**Rattus norvegicus Irs2 (Insulin receptor substrate 2)**

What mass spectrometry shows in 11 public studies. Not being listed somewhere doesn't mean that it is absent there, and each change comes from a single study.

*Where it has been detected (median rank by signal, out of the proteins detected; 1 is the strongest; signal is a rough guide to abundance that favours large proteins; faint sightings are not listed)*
cultured neuronal cells: #1600 of 6300 (1 study)
INS-1E cells: #2300 of 10000 (1 study)
heart primordium: #3400 of 7200 (1 study)
INS-1 cells: #2800 of 5000 (1 study)
PC12 cells: #2600 of 3900 (1 study)
cerebellar white matter: #3300 of 4900 (1 study)
cardiomyocytes: #3700 of 5500 (1 study)
primitive heart tube: #4400 of 7100 (1 study)
hippocampus: #5300 of 8000 (3 studies, 3500 to 5600)

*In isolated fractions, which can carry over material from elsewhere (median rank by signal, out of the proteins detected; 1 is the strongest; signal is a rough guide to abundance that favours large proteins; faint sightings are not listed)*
INS-1E cells, cytoplasm: #1100 of 6800 (1 study)

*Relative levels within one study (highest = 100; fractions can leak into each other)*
fractions of INS-1E cells: cytoplasm 100, whole 34, nucleus 12, membranes 6

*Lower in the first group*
thapsigargin 200 nM (16 h) vs untreated, in rat INS-1E insulinoma cells: 1.5-fold (n=2)
thapsigargin 200 nM (24 h) vs untreated, in rat INS-1E insulinoma cells: 1.5-fold (n=2)

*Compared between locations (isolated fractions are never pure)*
cytoplasm vs total lysate, in Rattus norvegicus INS-1E cells: 2.3-fold higher (n=3)
membrane fraction vs total lysate, in Rattus norvegicus INS-1E cells: 7-fold lower (n=3)
nucleus vs total lysate, in Rattus norvegicus INS-1E cells: 3-fold lower (n=3)